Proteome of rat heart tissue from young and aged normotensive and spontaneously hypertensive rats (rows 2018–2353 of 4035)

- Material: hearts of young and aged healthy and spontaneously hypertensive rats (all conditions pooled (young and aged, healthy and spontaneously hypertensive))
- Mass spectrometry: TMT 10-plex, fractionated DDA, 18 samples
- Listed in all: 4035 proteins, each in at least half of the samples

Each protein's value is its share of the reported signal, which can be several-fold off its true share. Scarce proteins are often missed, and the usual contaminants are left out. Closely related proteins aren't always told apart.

- XP_236354.1, pleckstrin homology domain-containing family O member 2 isoform X1: 86 ppm
- NP_001025069.1, 39S ribosomal protein L19, mitochondrial: 86 ppm
- Rps20, Small ribosomal subunit protein uS10: 86 ppm
- Plin5, Perilipin-5: 86 ppm
- XP_006246655.1, vesicle-associated membrane protein 2 isoform X1: 86 ppm
- NP_036648.2, C4b-binding protein alpha chain: 86 ppm
- NP_001300997.1, myelin protein P0 isoform L-MPZ precursor: 86 ppm
- Ndufaf6, NADH dehydrogenase (ubiquinone) complex I, assembly factor 6: 85 ppm
- XP_006246283.1, long-chain-fatty-acid--CoA ligase 6 isoform X1: 85 ppm
- Agt, Angiotensinogen: 85 ppm
- Rpl30, Large ribosomal subunit protein eL30: 85 ppm
- Uchl1, Ubiquitin carboxyl-terminal hydrolase isozyme L1: 85 ppm
- XP_017449938.1, cTAGE family member 5 isoform X1: 85 ppm
- NP_001161995.1, eukaryotic translation initiation factor 3 subunit M: 85 ppm
- XP_006255115.1, cytoplasmic dynein 1 light intermediate chain 2 isoform X1: 85 ppm
- XP_003748811.1, splicing factor U2AF 65 kDa subunit isoform X1: 85 ppm
- Mob4, MOB-like protein phocein: 85 ppm
- Agps, Alkyldihydroxyacetonephosphate synthase, peroxisomal: 85 ppm
- NP_001096832.1, nudC domain-containing protein 3: 85 ppm
- Mif, Macrophage migration inhibitory factor: 85 ppm
- XP_006256143.1, casein kinase II subunit beta isoform X1: 85 ppm
- NP_001102048.1, allograft inflammatory factor 1-like: 85 ppm
- Ciao3, Cytosolic iron-sulfur assembly component 3: 85 ppm
- Tst, Thiosulfate sulfurtransferase: 85 ppm
- XP_006251506.1, transmembrane emp24 domain-containing protein 4 isoform X1: 84 ppm
- XP_006240044.1, B-cell receptor-associated protein 29 isoform X1: 84 ppm
- XP_006246211.1, clathrin interactor 1 isoform X1: 84 ppm
- XP_008761119.1, MAGUK p55 subfamily member 6 isoform X1: 84 ppm
- As3mt, Arsenite methyltransferase: 84 ppm
- Lcmt1, Leucine carboxyl methyltransferase 1: 84 ppm
- XP_006235992.1, ATP-binding cassette sub-family F member 2 isoform X1: 84 ppm
- Scfd1, Sec1 family domain-containing protein 1: 84 ppm
- XP_006245729.1, myosin regulatory light chain RLC-A isoform X1: 84 ppm
- Psma2, Proteasome subunit alpha type-2: 84 ppm
- NP_001094295.1, histidine triad nucleotide-binding protein 3 isoform 1: 84 ppm
- NP_001101471.1, PGC-1 and ERR-induced regulator in muscle protein 1: 83 ppm
- Nckap1, Nck-associated protein 1: 83 ppm
- XP_017444509.1, peptidyl-prolyl cis-trans isomerase FKBP2 isoform X1: 83 ppm
- XP_017457358.1, LEM domain-containing protein 2-like: 83 ppm
- Nup98, Nuclear pore complex protein Nup98-Nup96: 83 ppm
- NP_001296382.1, protein transport protein Sec24D: 83 ppm
- NP_001165598.1, ubiquitin-conjugating enzyme E2 H: 83 ppm
- Prxl2a, Peroxiredoxin-like 2A: 83 ppm
- Fbxw5, F-box/WD repeat-containing protein 5: 83 ppm
- Jam3, Junctional adhesion molecule C: 83 ppm
- NP_001014793.1, importin subunit alpha-3: 83 ppm
- Exoc4, Exocyst complex component 4: 83 ppm
- Enpp1, Ectonucleotide pyrophosphatase/phosphodiesterase family member 1: 83 ppm
- Cav3, Caveolin-3: 83 ppm
- XP_008764432.1, acidic leucine-rich nuclear phosphoprotein 32 family member A isoform X1: 83 ppm
- Tomm20, Mitochondrial import receptor subunit TOM20 homolog: 83 ppm
- NP_001010968.1, endoglin precursor: 83 ppm
- Serpina6, Corticosteroid-binding globulin: 83 ppm
- XP_008766955.1, popeye domain-containing protein 2 isoform X1: 83 ppm
- Epm2a, Laforin: 83 ppm
- XP_006235383.2, acetyl-coenzyme A synthetase, cytoplasmic isoform X1: 83 ppm
- Rpl27, Large ribosomal subunit protein eL27: 83 ppm
- XP_017453742.1, huntingtin-interacting protein 1 isoform X1: 83 ppm
- Sdhd, Succinate dehydrogenase [ubiquinone] cytochrome b small subunit, mitochondrial: 82 ppm
- Nefl, Neurofilament light polypeptide: 82 ppm
- Asl, Argininosuccinate lyase: 82 ppm
- NP_001102337.2, protein arginine N-methyltransferase 5: 82 ppm
- Tefm, Transcription elongation factor, mitochondrial: 82 ppm
- Pln, Phospholamban: 82 ppm
- Ndufaf7, Protein arginine methyltransferase NDUFAF7, mitochondrial: 82 ppm
- Mrpl16, Large ribosomal subunit protein uL16m: 82 ppm
- Surf1, Surfeit locus protein 1: 82 ppm
- Tra2b, Transformer-2 protein homolog beta: 82 ppm
- NP_001162112.1, tryptophan--tRNA ligase, mitochondrial: 82 ppm
- Elp2, Elongator complex protein 2: 82 ppm
- XP_216543.6, PITH domain-containing protein 1: 82 ppm
- Rbbp7, Histone-binding protein RBBP7: 82 ppm
- XP_006247923.1, tubulin-specific chaperone D isoform X1: 82 ppm
- NP_036948.2, alpha-methylacyl-CoA racemase: 82 ppm
- XP_006237414.1, scavenger receptor cysteine-rich type 1 protein M130 isoform X1: 81 ppm
- NP_001020206.1, threonine synthase-like 1: 81 ppm
- NP_001028846.1, protein bicaudal D homolog 2 isoform 1: 81 ppm
- Dynll2, Dynein light chain 2, cytoplasmic: 81 ppm
- XP_006235750.1, probable aminopeptidase NPEPL1 isoform X1: 81 ppm
- NP_001100983.1, transmembrane protein 143: 81 ppm
- Vps45, Vacuolar protein sorting-associated protein 45: 81 ppm
- Ppp6c, Serine/threonine-protein phosphatase 6 catalytic subunit: 81 ppm
- XP_006232630.1, tropomyosin alpha-3 chain isoform X3: 81 ppm
- Sec22b, Vesicle-trafficking protein SEC22b: 81 ppm
- Szrd1, SUZ RNA-binding domain-containing: 81 ppm
- NP_001178523.1, microsomal glutathione S-transferase 3: 81 ppm
- NP_001128480.1, polyadenylate-binding protein 2: 81 ppm
- NP_068530.1, translin: 81 ppm
- Nolc1, Nucleolar and coiled-body phosphoprotein 1: 81 ppm
- NP_001102047.1, serine/threonine-protein phosphatase 2A activator: 81 ppm
- Gpam, Glycerol-3-phosphate acyltransferase 1, mitochondrial: 81 ppm
- XP_006256758.1, RNA-binding protein 3 isoform X2: 81 ppm
- XP_008759001.1, polyadenylate-binding protein-interacting protein 1 isoform X2: 81 ppm
- XP_343996.5, charged multivesicular body protein 2b: 81 ppm
- Pdcd6, Programmed cell death protein 6: 81 ppm
- XP_017450825.1, tensin-2 isoform X1: 80 ppm
- XP_008757820.1, LOW QUALITY PROTEIN: DNA topoisomerase 1-like: 80 ppm
- XP_008770563.1, septin-7-like: 80 ppm
- Galm, Galactose mutarotase: 80 ppm
- Stmn1, Stathmin: 80 ppm
- Ephx1, Epoxide hydrolase 1: 80 ppm
- NP_001032855.2, U5 small nuclear ribonucleoprotein 200 kDa helicase: 80 ppm
- NP_001186121.1, 28S ribosomal protein S27, mitochondrial isoform 1: 80 ppm
- XP_006256584.1, tyrosine-protein kinase Fyn isoform X2: 80 ppm
- Man2c1, Alpha-mannosidase 2C1: 80 ppm
- Otub1, Ubiquitin thioesterase OTUB1: 80 ppm
- Ecm1, Extracellular matrix protein 1: 80 ppm
- NP_001100321.1, cytoplasmic protein NCK1: 80 ppm
- Nutf2, Nuclear transport factor 2: 80 ppm
- Ube2z, Ubiquitin-conjugating enzyme E2 Z: 80 ppm
- Mcts1, Malignant T-cell-amplified sequence 1: 80 ppm
- NP_001163936.1, ubiquinol-cytochrome c reductase complex 7.2kDa protein: 80 ppm
- Arf4, ADP-ribosylation factor 4: 80 ppm
- NP_001099196.1, phosphatidylglycerophosphatase and protein-tyrosine phosphatase 1: 79 ppm
- Homer2, Homer protein homolog 2: 79 ppm
- XP_008763952.1, thymidine phosphorylase isoform X1: 79 ppm
- Tmem11, Transmembrane protein 11, mitochondrial: 79 ppm
- XP_006229091.1, ruvB-like 2 isoform X1: 79 ppm
- Slc25a46, Mitochondrial outer membrane protein SLC25A46: 79 ppm
- Rab3a, Ras-related protein Rab-3A: 79 ppm
- Limd1, LIM domain-containing protein 1: 79 ppm
- Cyb5r1, NADH-cytochrome b5 reductase 1: 79 ppm
- NP_001102517.1, coiled-coil domain-containing protein 56: 79 ppm
- Hdgf, Hepatoma-derived growth factor: 79 ppm
- NP_001100125.2, sialic acid synthase: 79 ppm
- XP_006233050.1, carbonic anhydrase 14 isoform X1: 79 ppm
- XP_006244194.1, golgin subfamily A member 4 isoform X2: 79 ppm
- XP_017448307.1, AP2-associated protein kinase 1 isoform X1: 79 ppm
- XP_006237783.1, junctophilin-1 isoform X1: 79 ppm
- XP_006246805.2, diamine acetyltransferase 2 isoform X1: 79 ppm
- Shank3, SH3 and multiple ankyrin repeat domains protein 3: 79 ppm
- Ruvbl1, RuvB-like 1: 79 ppm
- NP_001041345.1, mitochondrial ornithine transporter 1: 79 ppm
- NP_001026820.1, 39S ribosomal protein L44, mitochondrial: 79 ppm
- Arfgef2, Brefeldin A-inhibited guanine nucleotide-exchange protein 2: 79 ppm
- Metap2, Methionine aminopeptidase 2: 79 ppm
- Dmac2, Distal membrane-arm assembly complex protein 2: 79 ppm
- XP_001076577.3, LOW QUALITY PROTEIN: tether containing UBX domain for GLUT4 isoform X1: 79 ppm
- XP_008763901.1, ADP-ribosylation factor-binding protein GGA1 isoform X1: 78 ppm
- NP_001100987.1, cytoplasmic FMR1-interacting protein 1: 78 ppm
- XP_006256643.1, uncharacterized protein C6orf203 homolog isoform X1: 78 ppm
- Dctn4, Dynactin subunit 4: 78 ppm
- Ppat, Amidophosphoribosyltransferase: 78 ppm
- XP_006239684.1, striatin isoform X1: 78 ppm
- Ndufv3, NADH dehydrogenase [ubiquinone] flavoprotein 3, mitochondrial: 78 ppm
- NP_001099507.1, fat storage-inducing transmembrane protein 1: 78 ppm
- Apex1, DNA repair nuclease/redox regulator APEX1: 78 ppm
- XP_006248466.1, F-box only protein 40: 78 ppm
- Dek, Protein DEK: 78 ppm
- XP_017448391.1, serine/threonine-protein kinase 38-like isoform X1: 78 ppm
- XP_008769796.1, phenylalanine--tRNA ligase, mitochondrial isoform X1: 78 ppm
- XP_017447183.1, oxysterol-binding protein-related protein 6 isoform X1: 78 ppm
- Stat5b, Signal transducer and activator of transcription 5B: 78 ppm
- Ogdhl, 2-oxoglutarate dehydrogenase-like, mitochondrial: 78 ppm
- XP_006255532.1, protein FAM65A isoform X1: 78 ppm
- Tmed9, Transmembrane emp24 domain-containing protein 9: 78 ppm
- NP_001102969.1, Williams-Beuren syndrome chromosomal region 27 protein: 78 ppm
- NP_001013067.2, smoothelin: 78 ppm
- NP_001128225.1, probable hydrolase PNKD isoform 3: 78 ppm
- Mapk3, Mitogen-activated protein kinase 3: 78 ppm
- Selenof, Selenoprotein F: 78 ppm
- Nppa, Natriuretic peptides A: 77 ppm
- NP_149089.1, tapasin precursor: 77 ppm
- NP_001011997.1, tropomodulin-3: 77 ppm
- Adhfe1, Hydroxyacid-oxoacid transhydrogenase, mitochondrial: 77 ppm
- Myo1d, Unconventional myosin-Id: 77 ppm
- Mrpl22, Large ribosomal subunit protein uL22m: 77 ppm
- Stk39, STE20/SPS1-related proline-alanine-rich protein kinase: 77 ppm
- Carnmt1, Carnosine N-methyltransferase: 77 ppm
- Khdrbs1, KH domain-containing, RNA-binding, signal transduction-associated protein 1: 77 ppm
- Usp4, Ubiquitin carboxyl-terminal hydrolase 4: 77 ppm
- Nqo2, Ribosyldihydronicotinamide dehydrogenase [quinone]: 77 ppm
- NP_001100055.1, LSM8 homolog, U6 small nuclear RNA associated: 77 ppm
- XP_002729578.2, putative hydroxypyruvate isomerase isoform X1: 77 ppm
- NP_001101444.1, CAAX prenyl protease 1 homolog: 77 ppm
- NP_001164046.1, rho GTPase-activating protein 18: 77 ppm
- NP_596879.1, RNA-binding protein 14: 77 ppm
- NP_001013238.2, TRIO and F-actin-binding protein: 77 ppm
- XP_008763749.1, LOW QUALITY PROTEIN: putative deoxyribonuclease TATDN1: 76 ppm
- XP_006236321.1, bisphosphoglycerate mutase isoform X1: 76 ppm
- NP_001123964.1, vacuolar protein sorting-associated protein 28 homolog: 76 ppm
- NP_001178759.1, dual specificity protein phosphatase 23: 76 ppm
- Gls, Glutaminase kidney isoform, mitochondrial: 76 ppm
- XP_017446149.1, muscleblind-like protein 1 isoform X1: 76 ppm
- NP_001102330.1, trans-2,3-enoyl-CoA reductase-like: 76 ppm
- Creld1, Protein disulfide isomerase Creld1: 76 ppm
- NP_001121026.1, U8 snoRNA-decapping enzyme: 76 ppm
- XP_017452627.1, 1-phosphatidylinositol 4,5-bisphosphate phosphodiesterase delta-3 isoform X1: 76 ppm
- NP_001101340.1, SET and MYND domain-containing protein 5: 76 ppm
- XP_006254735.1, transcription elongation regulator 1 isoform X1: 76 ppm
- Rpl24, Large ribosomal subunit protein eL24: 75 ppm
- NP_001011965.1, erythrocyte band 7 integral membrane protein: 75 ppm
- XP_008763440.1, lamina-associated polypeptide 2 isoform X1: 75 ppm
- XP_008759096.1, YTH domain-containing family protein 3 isoform X1: 75 ppm
- XP_006246539.1, guanylate kinase isoform X1: 75 ppm
- XP_006242107.1, SUN domain-containing protein 2 isoform X1: 75 ppm
- XP_017456059.1, WD repeat-containing protein 37 isoform X1: 75 ppm
- Trappc2l, Trafficking protein particle complex subunit 2-like protein: 75 ppm
- NP_001128044.1, caspase recruitment domain-containing protein 19: 75 ppm
- NP_001100264.2, prefoldin subunit 5: 75 ppm
- Tpmt, Thiopurine S-methyltransferase: 75 ppm
- NP_001100057.1, transportin-3: 75 ppm
- Csnk1a1, Casein kinase I isoform alpha: 75 ppm
- XP_006249438.1, TRAF-type zinc finger domain-containing protein 1 isoform X1: 75 ppm
- NP_001100599.1, COP9 signalosome complex subunit 6: 75 ppm
- Rpl38, Large ribosomal subunit protein eL38: 75 ppm
- XP_008763424.1, KN motif and ankyrin repeat domain-containing protein 3 isoform X1: 75 ppm
- Gja1, Gap junction alpha-1 protein: 75 ppm
- Epn1, Epsin-1: 75 ppm
- NP_653345.1, adiponectin precursor: 74 ppm
- Minpp1, Multiple inositol polyphosphate phosphatase 1: 74 ppm
- XP_006235393.1, RNA-binding protein 39 isoform X1: 74 ppm
- XP_006239424.1, DNA fragmentation factor subunit alpha isoform X1: 74 ppm
- Cds2, Phosphatidate cytidylyltransferase 2: 74 ppm
- NP_001099770.1, arginyl-tRNA--protein transferase 1: 74 ppm
- NP_001078954.1, selenoprotein O: 74 ppm
- Agfg1, Arf-GAP domain and FG repeat-containing protein 1: 74 ppm
- Ddx46, Probable ATP-dependent RNA helicase DDX46: 74 ppm
- Twf1, Twinfilin-1: 73 ppm
- XP_008766896.1, mycophenolic acid acyl-glucuronide esterase, mitochondrial isoform X2: 73 ppm
- Stx2, Syntaxin-2: 73 ppm
- XP_008764653.1, protein PML, partial: 73 ppm
- XP_006227715.1, bcl-2-associated transcription factor 1 isoform X1: 73 ppm
- Fhit, Bis(5'-adenosyl)-triphosphatase: 73 ppm
- NP_001101810.1, iron-sulfur cluster co-chaperone protein HscB, mitochondrial precursor: 73 ppm
- Mrpl17, Large ribosomal subunit protein bL17m: 73 ppm
- Map1s, Microtubule-associated protein 1S: 73 ppm
- Purb, Transcriptional regulator protein Pur-beta: 73 ppm
- XP_017452472.1, WW domain-binding protein 2 isoform X1: 73 ppm
- Mrpl41, Large ribosomal subunit protein mL41: 73 ppm
- NP_001103090.1, 39S ribosomal protein L10, mitochondrial: 73 ppm
- Mesd, LRP chaperone MESD: 73 ppm
- NP_001107226.1, glyoxylate reductase/hydroxypyruvate reductase: 73 ppm
- Cpa3, Mast cell carboxypeptidase A: 73 ppm
- Col3a1, Collagen alpha-1(III) chain: 73 ppm
- NP_001099702.1, cleft lip and palate transmembrane protein 1: 73 ppm
- Acaca, Acetyl-CoA carboxylase 1: 73 ppm
- XP_006234767.1, ER membrane protein complex subunit 7 isoform X1: 73 ppm
- Hdac1, Histone deacetylase 1: 73 ppm
- XP_017448367.1, cellular nucleic acid-binding protein isoform X1: 73 ppm
- NP_001013882.1, peptidyl-tRNA hydrolase 2, mitochondrial: 73 ppm
- Stxbp1, Syntaxin-binding protein 1: 72 ppm
- NP_001164072.1, signal recognition particle subunit SRP72: 72 ppm
- Tmx2, Thioredoxin-related transmembrane protein 2: 72 ppm
- XP_006230665.1, chitinase domain-containing protein 1 isoform X1: 72 ppm
- Tsc22d1, TSC22 domain family protein 1: 72 ppm
- Grn, Progranulin: 72 ppm
- NP_001178881.1, frataxin, mitochondrial: 72 ppm
- Msrb2, Methionine-R-sulfoxide reductase B2, mitochondrial: 72 ppm
- XP_233144.5, focadhesin isoform X2: 72 ppm
- XP_017449497.1, MAP/microtubule affinity-regulating kinase 3 isoform X1: 72 ppm
- XP_017450456.1, protein scribble homolog isoform X1: 72 ppm
- XP_017454010.1, ataxin-2 isoform X1: 72 ppm
- Glrx2, Glutaredoxin-2, mitochondrial: 72 ppm
- Coro7, Coronin-7: 72 ppm
- Rock1, Rho-associated protein kinase 1: 72 ppm
- XP_008772040.1, isochorismatase domain-containing protein 1: 72 ppm
- Tmem186, Transmembrane protein 186: 72 ppm
- Mt-nd1, NADH-ubiquinone oxidoreductase chain 1: 72 ppm
- NP_113805.1, casein kinase I: 72 ppm
- NP_001258021.1, protein NDRG4 isoform 2 precursor: 71 ppm
- NP_001100611.1, protein phosphatase PTC7 homolog: 71 ppm
- XP_008759357.1, metaxin-1 isoform X1: 71 ppm
- XP_006245331.1, mannose-1-phosphate guanyltransferase alpha isoform X1: 71 ppm
- Tmed7, Transmembrane emp24 domain-containing protein 7: 71 ppm
- NP_001178745.1, constitutive coactivator of PPAR-gamma-like protein 1: 71 ppm
- Ptgfrn, Prostaglandin F2 receptor negative regulator: 71 ppm
- Scarb2, Lysosome membrane protein 2: 71 ppm
- XP_006255332.1, phosphorylase b kinase regulatory subunit beta isoform X1: 71 ppm
- Lamp2, Lysosome-associated membrane glycoprotein 2: 71 ppm
- NP_001101091.2, GDP-fucose protein O-fucosyltransferase 2 precursor: 71 ppm
- NP_783193.2, heterogeneous nuclear ribonucleoprotein R: 70 ppm
- XP_006228626.1, U1 small nuclear ribonucleoprotein A isoform X1: 70 ppm
- Cyb5a, Cytochrome b5: 70 ppm
- NP_001013947.1, NEDD8 ultimate buster 1: 70 ppm
- Cd151, CD151 antigen: 70 ppm
- XP_017456103.1, tubulin-specific chaperone E isoform X1: 70 ppm
- NP_001020903.1, nucleolar protein 56: 70 ppm
- XP_006243873.1, mannose-1-phosphate guanyltransferase beta isoform X1: 70 ppm
- XP_017448840.1, peptidase M20 domain-containing protein 2 isoform X1: 70 ppm
- NP_001102288.1, protein PBDC1: 70 ppm
- NP_001102102.1, ribose-5-phosphate isomerase: 70 ppm
- Bag1, BAG family molecular chaperone regulator 1: 70 ppm
- XP_006244419.1, ran-binding protein 3 isoform X1: 70 ppm
- Mocs2, Molybdopterin synthase catalytic subunit: 70 ppm
- XP_017445291.1, nucleobindin-1 isoform X2: 69 ppm
- XP_002728937.1, cytosolic purine 5'-nucleotidase isoform X2: 69 ppm
- Nup155, Nuclear pore complex protein Nup155: 69 ppm
- Alpl, Alkaline phosphatase, tissue-nonspecific isozyme: 69 ppm
- XP_213492.3, 116 kDa U5 small nuclear ribonucleoprotein component isoform X1: 69 ppm
- XP_006240813.1, ras-related protein Rab-5B isoform X1: 69 ppm
- NP_001101631.1, cartilage intermediate layer protein 1 precursor: 69 ppm
- XP_017454787.1, actin-binding LIM protein 2 isoform X1: 69 ppm
- Nudt3, Diphosphoinositol polyphosphate phosphohydrolase 1: 69 ppm
- Cnp, 2',3'-cyclic-nucleotide 3'-phosphodiesterase: 69 ppm
- NP_001093606.2, mitochondrial import inner membrane translocase subunit TIM16: 69 ppm
- Cyp4b1, Cytochrome P450 4B1: 69 ppm
- Rbpms, RNA-binding protein with multiple splicing: 69 ppm
- Rpl19, Large ribosomal subunit protein eL19: 69 ppm
- XP_017446639.1, tetratricopeptide repeat protein 37: 69 ppm
- NP_001119520.1, translation machinery-associated protein 7: 68 ppm
- Nucks1, Nuclear ubiquitous casein and cyclin-dependent kinase substrate 1: 68 ppm
- Cnn1, Calponin-1: 68 ppm
- Abhd18, Protein ABHD18: 68 ppm
- Tpp1, Tripeptidyl-peptidase 1: 68 ppm
- Vps33b, Vacuolar protein sorting-associated protein 33B: 68 ppm
- XP_006234515.1, catenin delta-1 isoform X1: 68 ppm
- XP_017449674.1, mitochondrial basic amino acids transporter isoform X2: 68 ppm
- NP_001103608.1, FAD synthase: 68 ppm
- NP_001162145.1, beta-2-syntrophin: 68 ppm
- XP_006255194.1, cleavage and polyadenylation specificity factor subunit 5 isoform X1: 68 ppm
- XP_017449411.1, DENN domain-containing protein 4C isoform X1: 68 ppm
- NP_001178517.1, nmrA-like family domain-containing protein 1: 68 ppm
- NP_001101670.1, tubulin-specific chaperone C: 68 ppm
- XP_006242162.1, ran GTPase-activating protein 1 isoform X1: 68 ppm
- Isoc1, Isochorismatase domain-containing protein 1: 68 ppm
- Rpl9, Large ribosomal subunit protein uL6: 68 ppm
- Pkia, cAMP-dependent protein kinase inhibitor alpha: 67 ppm
- XP_017454881.1, peroxisomal acyl-coenzyme A oxidase 3 isoform X1: 67 ppm
- Ctsc, Dipeptidyl peptidase 1: 67 ppm
- Chp1, Calcineurin B homologous protein 1: 67 ppm
- Aldoc, Fructose-bisphosphate aldolase C: 67 ppm
- Eif4a3, Eukaryotic initiation factor 4A-III: 67 ppm
- XP_006232634.1, tropomyosin alpha-3 chain isoform X7: 67 ppm
- NP_001008314.2, chromobox protein homolog 3: 67 ppm
- Anp32b, Acidic leucine-rich nuclear phosphoprotein 32 family member B: 67 ppm
- NP_001100915.1, heat shock 70 kDa protein 12A: 67 ppm
- NP_001164057.1, nuclear export mediator factor NEMF: 67 ppm
- NP_001101566.1, leucine-rich repeat-containing protein 10: 67 ppm
- NP_001028860.1, desmocollin-2 precursor: 67 ppm
- Cd93, Complement component C1q receptor: 67 ppm
- XP_216781.6, histone-lysine N-methyltransferase setd3 isoform X1: 67 ppm
- NP_001092252.1, small EDRK-rich factor 2: 67 ppm
- Rpl32, Large ribosomal subunit protein eL32: 67 ppm
- Atp6v1f, V-type proton ATPase subunit F: 67 ppm
- NP_001014173.2, haloacid dehalogenase-like hydrolase domain-containing protein 2 precursor: 67 ppm